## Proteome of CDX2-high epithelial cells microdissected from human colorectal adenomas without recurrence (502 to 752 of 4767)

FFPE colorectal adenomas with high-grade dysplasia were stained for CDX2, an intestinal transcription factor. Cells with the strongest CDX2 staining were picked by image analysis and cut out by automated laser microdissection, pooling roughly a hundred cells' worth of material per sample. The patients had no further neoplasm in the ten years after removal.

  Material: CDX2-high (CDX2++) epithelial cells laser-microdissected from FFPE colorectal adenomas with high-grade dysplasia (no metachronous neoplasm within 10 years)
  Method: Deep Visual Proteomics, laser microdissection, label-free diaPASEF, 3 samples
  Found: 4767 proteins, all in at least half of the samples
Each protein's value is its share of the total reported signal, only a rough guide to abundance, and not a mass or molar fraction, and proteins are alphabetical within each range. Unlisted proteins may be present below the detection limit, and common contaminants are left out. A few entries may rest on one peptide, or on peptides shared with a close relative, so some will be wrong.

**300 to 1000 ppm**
  AHCYL2 (Adenosylhomocysteinase 3)
  ALDH18A1 (Delta-1-pyrroline-5-carboxylate synthase)
  ALDH6A1 (Methylmalonate-semialdehyde/malonate-semialdehyde dehydrogenase [acylating], mitochondrial)
  ALDH9A1 (4-trimethylaminobutyraldehyde dehydrogenase)
  APEX1 (DNA repair nuclease/redox regulator APEX1)
  CAST (Calpastatin)
  CHCHD3 (MICOS complex subunit MIC19)
  CLCA1 (Calcium-activated chloride channel regulator 1)
  CTTN (Src substrate cortactin)
  DDX17 (Probable ATP-dependent RNA helicase DDX17)
  DNM2 (Dynamin-2)
  DYNC1H1 (Cytoplasmic dynein 1 heavy chain 1)
  EPRS1 (Bifunctional glutamate/proline--tRNA ligase)
  F8W031 (DUF3456 domain-containing protein)
  FBL (rRNA 2'-O-methyltransferase fibrillarin)
  GFM1 (Elongation factor G, mitochondrial)
  GFPT1 (Glutamine--fructose-6-phosphate aminotransferase [isomerizing] 1)
  HADHA (Trifunctional enzyme subunit alpha, mitochondrial)
  HNRNPAB (Heterogeneous nuclear ribonucleoprotein A/B)
  HNRNPH1 (Heterogeneous nuclear ribonucleoprotein H)
  HNRNPL (Heterogeneous nuclear ribonucleoprotein L)
  HNRNPR (Heterogeneous nuclear ribonucleoprotein R)
  IGKC (Immunoglobulin kappa constant)
  LIMA1 (LIM domain and actin-binding protein 1)
  MAL2 (Protein MAL2)
  MAOA (Amine oxidase [flavin-containing] A)
  MCM5 (DNA replication licensing factor MCM5)
  MRPL12 (Large ribosomal subunit protein bL12m)
  MSN (Moesin)
  MTHFD1 (C-1-tetrahydrofolate synthase, cytoplasmic)
  NIPSNAP1 (Protein NipSnap homolog 1)
  NOP2 (28S rRNA (cytosine(4447)-C(5))-methyltransferase)
  PDCD10 (Programmed cell death protein 10)
  PEBP1 (Phosphatidylethanolamine-binding protein 1)
  PGAM5 (Serine/threonine-protein phosphatase PGAM5, mitochondrial)
  PHF12 (PHD finger protein 12)
  PPA2 (Inorganic pyrophosphatase 2, mitochondrial)
  PSMB2 (Proteasome subunit beta type-2)
  RAP1A (Ras-related protein Rap-1A)
  RPL34 (Large ribosomal subunit protein eL34)
  RPS7 (Small ribosomal subunit protein eS7)
  RTCB (RNA-splicing ligase RtcB homolog)
  SFN (14-3-3 protein sigma)
  SLC25A6 (ADP/ATP translocase 3)
  SNU13 (NHP2-like protein 1)
  STARD10 (START domain-containing protein 10)
  SUGT1 (Protein SGT1 homolog)
  TAPBP (Tapasin)
  TBL3 (Transducin beta-like protein 3)
  TCEA1 (Transcription elongation factor A protein 1)
  TIAL1 (Nucleolysin TIAR)
  TMX1 (Thioredoxin-related transmembrane protein 1)

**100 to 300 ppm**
  AARS1 (Alanine--tRNA ligase, cytoplasmic)
  ABHD14A-ACY1 (Aminoacylase-1)
  ACAT1 (Acetyl-CoA acetyltransferase, mitochondrial)
  ACAT2 (Acetyl-CoA acetyltransferase, cytosolic)
  ACSL5 (Long-chain-fatty-acid--CoA ligase 5)
  ANXA1 (Annexin A1)
  ARCN1 (Coatomer subunit delta)
  ARPC5 (Actin-related protein 2/3 complex subunit 5)
  ATP5F1C (ATP synthase F(1) complex subunit gamma, mitochondrial)
  ATP5MG (ATP synthase F(0) complex subunit g, mitochondrial)
  ATP5PB (ATP synthase peripheral stalk subunit b, mitochondrial)
  BLVRB (Flavin reductase (NADPH))
  BUB3 (Mitotic checkpoint protein BUB3)
  CANX (Calnexin)
  CAPN2 (Calpain-2 catalytic subunit)
  CAPNS1 (Calpain small subunit 1)
  CAT (Catalase)
  CCT6B (T-complex protein 1 subunit zeta-2)
  CD9 (CD9 antigen)
  CDC37 (Hsp90 co-chaperone Cdc37)
  CDCA8 (Borealin)
  CLTA (Clathrin light chain A)
  COPB1 (Coatomer subunit beta)
  COPG1 (Coatomer subunit gamma-1)
  CPSF7 (Cleavage and polyadenylation specificity factor subunit 7)
  CRYZ (Quinone oxidoreductase)
  CSTB (Cystatin-B)
  CSTF2 (Cleavage stimulation factor subunit 2)
  CTNNB1 (Catenin beta-1)
  CYB5B (Cytochrome b5 type B)
  CYB5R3 (NADH-cytochrome b5 reductase 3)
  DARS1 (Aspartate--tRNA ligase, cytoplasmic)
  DCXR (L-xylulose reductase)
  DDB1 (DNA damage-binding protein 1)
  DDRGK1 (DDRGK domain-containing protein 1)
  DDX18 (ATP-dependent RNA helicase DDX18)
  DDX21 (Nucleolar RNA helicase 2)
  DDX23 (Probable ATP-dependent RNA helicase DDX23)
  DDX3X (ATP-dependent RNA helicase DDX3X)
  DIABLO (Diablo IAP-binding mitochondrial protein)
  DLAT (Dihydrolipoyllysine-residue acetyltransferase component of pyruvate dehydrogenase complex, mitochondrial)
  DSTN (Destrin)
  DTYMK (Thymidylate kinase)
  ECH1 (Delta(3,5)-Delta(2,4)-dienoyl-CoA isomerase, mitochondrial)
  EIF3A (Eukaryotic translation initiation factor 3 subunit A)
  EIF3B (Eukaryotic translation initiation factor 3 subunit B)
  EIF3C (Eukaryotic translation initiation factor 3 subunit C)
  EIF3E (Eukaryotic translation initiation factor 3 subunit E)
  EIF3F (Eukaryotic translation initiation factor 3 subunit F)
  EIF3J (Eukaryotic translation initiation factor 3 subunit J)
  FAM136A (Protein FAM136A)
  FAM3D (Protein FAM3D)
  FAU (FAU ubiquitin like and ribosomal protein S30 fusion)
  FBP1 (Fructose-1,6-bisphosphatase 1)
  FDPS (Farnesyl pyrophosphate synthase)
  FKBP2 (Peptidyl-prolyl cis-trans isomerase FKBP2)
  FKBP3 (Peptidyl-prolyl cis-trans isomerase FKBP3)
  FLNC (Filamin-C)
  FXR1 (RNA-binding protein FXR1)
  GART (Trifunctional purine biosynthetic protein adenosine-3)
  GCN1 (Stalled ribosome sensor GCN1)
  GMPS (GMP synthase [glutamine-hydrolyzing])
  GNB4 (Guanine nucleotide-binding protein subunit beta-4)
  GPD2 (Glycerol-3-phosphate dehydrogenase, mitochondrial)
  GPX2 (Glutathione peroxidase 2)
  GSR (Glutathione reductase, mitochondrial)
  H1-3 (Histone H1.3)
  H2AC21 (Histone H2A type 2-B)
  HARS1 (Histidine--tRNA ligase, cytoplasmic)
  HDAC2 (Histone deacetylase 2)
  HDGF (Hepatoma-derived growth factor)
  HDHD5 (Haloacid dehalogenase-like hydrolase domain-containing 5)
  HDLBP (Vigilin)
  HEXB (Beta-hexosaminidase subunit beta)
  HLA-C (HLA class I histocompatibility antigen, C alpha chain)
  HMGB1 (High mobility group protein B1)
  HNRNPD (Heterogeneous nuclear ribonucleoprotein D0)
  HNRNPH3 (Heterogeneous nuclear ribonucleoprotein H3)
  HP (Haptoglobin)
  HPRT1 (Hypoxanthine-guanine phosphoribosyltransferase)
  HSDL2 (Hydroxysteroid dehydrogenase-like protein 2)
  HSPB1 (Heat shock protein beta-1)
  HYOU1 (Hypoxia up-regulated protein 1)
  IDH2 (Isocitrate dehydrogenase [NADP], mitochondrial)
  IGHA2 (Immunoglobulin heavy constant alpha 2)
  IGHG1 (Immunoglobulin heavy constant gamma 1)
  ILF2 (Interleukin enhancer-binding factor 2)
  INPP4B (Inositol polyphosphate 4-phosphatase type II)
  INTS4 (Integrator complex subunit 4)
  IRF2BP2 (Interferon regulatory factor 2-binding protein 2)
  ITGB4 (Integrin beta-4)
  IVD (Isovaleryl-CoA dehydrogenase, mitochondrial)
  JCHAIN (Immunoglobulin J chain)
  KARS1 (Lysine--tRNA ligase)
  KRT7 (Keratin, type II cytoskeletal 7)
  KYNU (Kynureninase)
  LAD1 (Ladinin-1)
  LAMTOR4 (Ragulator complex protein LAMTOR4)
  LGALS3BP (Galectin-3-binding protein)
  LGALS9 (Galectin-9)
  LMAN1 (Protein ERGIC-53)
  LMAN2 (Vesicular integral-membrane protein VIP36)
  LMTK2 (Serine/threonine-protein kinase LMTK2)
  LSM8 (U6 snRNA-associated Sm-like protein LSm8)
  MACF1 (Microtubule actin crosslinking factor 1)
  MAP2K5 (Dual specificity mitogen-activated protein kinase kinase 5)
  MAP4 (Microtubule-associated protein)
  MARCKS (Myristoylated alanine-rich C-kinase substrate)
  MCTS1 (Malignant T-cell-amplified sequence 1)
  ME2 (NAD-dependent malic enzyme, mitochondrial)
  MFHAS1 (Malignant fibrous histiocytoma-amplified sequence 1)
  MOGS (Mannosyl-oligosaccharide glucosidase)
  MRPL38 (Large ribosomal subunit protein mL38)
  MRPL58 (Large ribosomal subunit protein mL62)
  MRRF (Ribosome-recycling factor, mitochondrial)
  MTCH2 (Mitochondrial carrier homolog 2)
  MTDH (Protein LYRIC)
  MYO18B (Unconventional myosin-XVIIIb)
  MYO1C (Unconventional myosin-Ic)
  NANS (N-acetylneuraminate-9-phosphate synthase)
  NAPRT (Nicotinate phosphoribosyltransferase)
  NASP (Nuclear autoantigenic sperm protein)
  NDRG1 (Protein NDRG1)
  NDUFB4 (NADH dehydrogenase [ubiquinone] 1 beta subcomplex subunit 4)
  NDUFS1 (NADH-ubiquinone oxidoreductase 75 kDa subunit, mitochondrial)
  NLN (Neurolysin, mitochondrial)
  NSF (Vesicle-fusing ATPase)
  NUDT21 (Cleavage and polyadenylation specificity factor subunit 5)
  OLFM4 (Olfactomedin-4)
  OTUB1 (Ubiquitin thioesterase OTUB1)
  PARP1 (Poly [ADP-ribose] polymerase 1)
  PCBD1 (Pterin-4-alpha-carbinolamine dehydratase)
  PDHB (Pyruvate dehydrogenase E1 component subunit beta, mitochondrial)
  PGAM1 (Phosphoglycerate mutase 1)
  PGD (6-phosphogluconate dehydrogenase, decarboxylating)
  PGM2 (Phosphopentomutase)
  PKP2 (Plakophilin-2)
  PML (Protein PML)
  PMS1 (PMS1 protein homolog 1)
  PPP2CB (Serine/threonine-protein phosphatase 2A catalytic subunit beta isoform)
  PRDX4 (Peroxiredoxin-4)
  PRKCSH (Glucosidase 2 subunit beta)
  PSMA3 (Proteasome subunit alpha type-3)
  PSMB8 (Proteasome subunit beta type-8)
  PSPC1 (Paraspeckle component 1)
  PTBP1 (Polypyrimidine tract-binding protein 1)
  PYGB (Glycogen phosphorylase, brain form)
  RAB3D (Ras-related protein Rab-3D)
  RAB5C (Ras-related protein Rab-5C)
  RAB6B (Ras-related protein Rab-6B)
  RALY (RNA-binding protein Raly)
  RBBP4 (Histone-binding protein RBBP4)
  RBM3 (RNA-binding protein 3)
  RCN1 (Reticulocalbin-1)
  RHOA (Transforming protein RhoA)
  RPL11 (Large ribosomal subunit protein uL5)
  RPL28 (Large ribosomal subunit protein eL28)
  RPLP1 (Large ribosomal subunit protein P1)
  RPS10 (Small ribosomal subunit protein eS10)
  RPS21 (Small ribosomal subunit protein eS21)
  RPS4X (Small ribosomal subunit protein eS4, X isoform)
  RUVBL1 (RuvB-like 1)
  SBDS (Ribosome maturation protein SBDS)
  SEPTIN2 (Septin-2)
  SERBP1 (SERPINE1 mRNA-binding protein 1)
  SERPINH1 (Serpin H1)
  SF3B2 (Splicing factor 3b subunit 2)
  SH3BGRL3 (SH3 domain-binding glutamic acid-rich-like protein 3)
  SMU1 (WD40 repeat-containing protein SMU1)
  SNRPA1 (U2 small nuclear ribonucleoprotein A')
  SNRPD1 (Small nuclear ribonucleoprotein Sm D1)
  SORD (Sorbitol dehydrogenase)
  SRSF6 (Serine/arginine-rich splicing factor 6)
  SRSF9 (Serine/arginine-rich splicing factor 9)
  SSR4 (Translocon-associated protein subunit delta)
  STOML2 (Stomatin-like protein 2, mitochondrial)
  STT3B (Dolichyl-diphosphooligosaccharide--protein glycosyltransferase subunit STT3B)
  SYNE1 (Nesprin-1)
  SYNGR2 (Synaptogyrin-2)
  TALDO1 (Transaldolase)
  TF (Serotransferrin)
  THRAP3 (Thyroid hormone receptor-associated protein 3)
  TIMM13 (Mitochondrial import inner membrane translocase subunit Tim13)
  TMED10 (Transmembrane emp24 domain-containing protein 10)
  TMSB4X (Thymosin beta-4)
  TPD52L2 (Tumor protein D54)
  TSTD1 (Thiosulfate:glutathione sulfurtransferase)
  TXNDC12 (Thioredoxin domain-containing protein 12)
  TXNDC17 (Thioredoxin domain-containing protein 17)
  U2AF1L5
  UBA2 (SUMO-activating enzyme subunit 2)
  UBE2M (NEDD8-conjugating enzyme Ubc12)
  UBE2V1 (Ubiquitin-conjugating enzyme E2 variant 1)
  UBOX5 (RING finger protein 37)
  UCHL3 (Ubiquitin carboxyl-terminal hydrolase isozyme L3)
  UGP2 (UTP--glucose-1-phosphate uridylyltransferase)
  UPF1 (Regulator of nonsense transcripts 1)
  VDAC2 (Non-selective voltage-gated ion channel VDAC2)
  VTA1 (Vacuolar protein sorting-associated protein VTA1 homolog)